**ANXA13 (Annexin), Canis lupus**

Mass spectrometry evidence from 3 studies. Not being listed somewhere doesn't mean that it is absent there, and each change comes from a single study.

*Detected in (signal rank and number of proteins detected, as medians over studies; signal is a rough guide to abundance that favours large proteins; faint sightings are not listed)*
- MDCK cells (Canis lupus familiaris with Influenza A virus) [#140 of 1300 (1 study)]
- SI-6 cells (Canis lupus familiaris with Influenza A virus) [#150 of 1300 (1 study)]

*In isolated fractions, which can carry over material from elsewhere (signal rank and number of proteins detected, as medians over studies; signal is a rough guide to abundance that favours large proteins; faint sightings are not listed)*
- duodenum, mucus [#46 of 3300 (1 study)]
- jejunum, mucus [#68 of 3500 (1 study)]
- ileum, mucus [#210 of 3100 (1 study)]
- proximal colon, mucus [#350 of 3200 (1 study)]
- cecum, mucus [#370 of 2700 (1 study)]
- distal colon, mucus [#480 of 3600 (1 study)]

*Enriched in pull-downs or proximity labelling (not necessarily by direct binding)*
- streptavidin pull-downs of APEX2 proximity-labelled proteins from MDCK-II cells; Pals1-APEX2-EGFP with H2O2 (0 min) vs no-peroxide control: 4.9× (n=3)
- streptavidin pull-downs of APEX2 proximity-labelled proteins from MDCK-II cells; Pals1-APEX2-EGFP (0 min) vs NES-APEX2 control: 5.4× (n=4)